== Y53F4B.39 Beta-lactamase-like protein 2 homolog in Caenorhabditis elegans ==

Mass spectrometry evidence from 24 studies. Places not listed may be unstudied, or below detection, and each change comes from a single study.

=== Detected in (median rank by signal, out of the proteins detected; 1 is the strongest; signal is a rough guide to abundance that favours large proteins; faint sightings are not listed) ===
* L4 larva | #1300 of 6000 (1 study)
* dauer larva | #1100 of 3100 (1 study)
* whole animal | #1500 of 4700 (4 studies, 870 to 1700)
* larva | #1300 of 3300 (1 study)
* whole body | #1700 of 5100 (7 studies, 1000 to 2900)
* whole organism | #1700 of 4100 (6 studies, 960 to 2200)
* gravid adult | #1700 of 3400 (1 study)
* young adult | #2300 of 5200 (2 studies, 1200 to 3300)
* intestine | #1500 of 2100 (1 study)
* gonad | #1700 of 2500 (1 study)

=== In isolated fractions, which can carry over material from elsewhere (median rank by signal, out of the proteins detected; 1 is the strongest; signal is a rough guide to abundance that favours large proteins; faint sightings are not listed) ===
* whole-animal lysate, soluble fraction | #820 of 4000 (1 study)
* L4 larva, mitochondria | #1400 of 5900 (1 study)

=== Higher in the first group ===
* insoluble fraction of lysate from non-synchronized hsp-17 deletion Caenorhabditis elegans heated at 37 °C; added Sip1 vs no added chaperone: 3.1x (n=4)
* whole adult C. elegans worms; daf-2(e1370) vs wild type, both at day 15 of adulthood: 1.8x (n=4)

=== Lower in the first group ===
* insoluble protein aggregates from Caenorhabditis elegans; day 6 vs day 0, wild type: 1.8x (n=3)
* whole adult C. elegans worms; day 15 vs day 1 of adulthood, wild type: 1.5x (n=4)
* whole 4-day-old adult Caenorhabditis elegans EG1285 unc-47p::GFP GABAergic reporter worms; 200 µg/mL silica nanoparticles vs water mock control: 1.5x (n=6)

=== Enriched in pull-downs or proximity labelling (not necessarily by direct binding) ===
* GFP-Trap pull-downs from Caenorhabditis elegans; GCN-1 pull-down vs N2 control: 9.9x (n=3)

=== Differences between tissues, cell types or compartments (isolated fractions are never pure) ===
* Caenorhabditis elegans; gonad vs intestine, tissue pooled from five worms: 2.6x lower (n=4)